== CE 26:6 ==

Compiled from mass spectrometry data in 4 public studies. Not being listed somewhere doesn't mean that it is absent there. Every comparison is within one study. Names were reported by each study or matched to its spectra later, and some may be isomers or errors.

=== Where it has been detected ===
CMT27 cells (Canis lupus familiaris)  1 study
A375 cells (Homo sapiens)  1 study
Hep3B cells (Homo sapiens)  1 study
adrenal gland (Mus musculus)  1 study
testis (Mus musculus)  1 study